Rela – Transcription factor p65 in Rattus norvegicus

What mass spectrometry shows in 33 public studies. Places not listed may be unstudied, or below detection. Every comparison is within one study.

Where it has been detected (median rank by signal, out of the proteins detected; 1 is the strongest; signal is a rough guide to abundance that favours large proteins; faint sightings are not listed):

* lung | #1500 of 7600 (2 studies, 1300 to 1700)
* NR8383 cells | #1400 of 6000 (1 study)
* testis | #1500 of 5600 (1 study)
* cultured neuronal cells | #1700 of 6300 (1 study)
* spermatocytes | #1500 of 4300 (1 study)
* thymus | #1400 of 3800 (1 study)
* glomerulus | #1900 of 6200 (1 study)
* astrocytes | #1500 of 3700 (1 study)
* Sertoli cells | #1700 of 4400 (1 study)
* PC12 cells | #1600 of 3700 (2 studies, 1000 to 2100)
* INS-1E cells | #2700 of 10000 (1 study)
* spermatids | #1900 of 4200 (1 study)
* submandibular gland | #2000 of 4700 (1 study)
* cardiomyocytes | #2200 of 5500 (1 study)
* kidney | #2700 of 7300 (3 studies, 2000 to 3300)
* INS-1 cells | #2300 of 5000 (1 study)
* primitive heart tube | #2800 of 7100 (1 study)
* skeletal muscle | #2000 of 3400 (1 study)
* right atrium | #2700 of 5700 (1 study)
* liver | #2400 of 4600 (3 studies, 2400 to 3200)
* neurointermediate lobe of pituitary | #3200 of 7400 (2 studies, 2900 to 3500)
* heart primordium | #3200 of 7200 (1 study)
* left atrium | #2900 of 5600 (1 study)
* left ventricle | #2900 of 5400 (1 study)
* oligodendrocyte precursor cells | #2300 of 3400 (1 study)
* heart | #2700 of 4600 (5 studies, 2000 to 3500)
* kidney tubules | #3200 of 5900 (1 study)
* right ventricle | #3100 of 5300 (1 study)
* spinal cord | #3900 of 6600 (3 studies, 3300 to 4800)
* bone marrow mesenchymal stromal cells | #4400 of 7300 (1 study)

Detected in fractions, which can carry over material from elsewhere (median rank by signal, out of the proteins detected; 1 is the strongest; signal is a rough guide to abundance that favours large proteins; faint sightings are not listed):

* INS-1E cells, cytoplasm | #1300 of 6800 (1 study)

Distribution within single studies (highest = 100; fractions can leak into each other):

* microvascular fragment spheroids 100, tumor cell spheroids 79, angiotumoroids 46
* fractions of INS-1E cells: cytoplasm 100, whole 32, nucleus 3, membranes 3

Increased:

* 3 days of differentiation vs undifferentiated myoblasts — membrane-enriched fraction of rat L6 myoblast cell line differentiated into myotubes — 1.4-fold (n=3)
* 7-day myotubes vs undifferentiated myoblasts — membrane-enriched fraction of rat L6 myoblast cell line differentiated into myotubes — 1.7-fold (n=3)

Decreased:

* angiotumoroid (tumor cells plus microvascular fragments) vs tumor cell spheroid — angiotumoroids of primary rat breast tumor cells co-cultured with adipose-derived microvascular fragments in low-attachment culture vs spheroids of primary rat breast tumor cells grown in low-attachment culture — 1.6-fold (n=4)
* angiotumoroid (tumor cells plus microvascular fragments) vs microvascular fragment spheroid — angiotumoroids of primary rat breast tumor cells co-cultured with adipose-derived microvascular fragments in low-attachment culture vs spheroids of rat adipose-derived microvascular fragments grown in low-attachment culture — 2.2-fold (n=4)

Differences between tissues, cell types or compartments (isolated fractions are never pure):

* cytoplasm vs total lysate — Rattus norvegicus INS-1E cells — 2.2-fold higher (n=3)
* membrane fraction vs total lysate — Rattus norvegicus INS-1E cells — 11-fold lower (n=3)
* nucleus vs total lysate — Rattus norvegicus INS-1E cells — 9.8-fold lower (n=3)
* tubules vs glomeruli, after ex vivo perifusion — Rattus norvegicus — 3.3-fold lower (n=3)